Yersinia pestis metK (S-adenosylmethionine synthase)

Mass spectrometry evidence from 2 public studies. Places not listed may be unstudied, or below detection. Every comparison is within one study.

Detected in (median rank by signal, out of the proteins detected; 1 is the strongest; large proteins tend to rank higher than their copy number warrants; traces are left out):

- cultured cells | no. 72 of 1600 (1 study)
- flea proventriculus (Yersinia pestis with Xenopsylla cheopis) | no. 190 of 1300 (1 study)

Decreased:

- Yersinia pestis KIM10+ grown in LB broth at 37 °C to mid-exponential phase; hdfR deletion vs wild type, grown at 37 °C: 1.6× (n=5)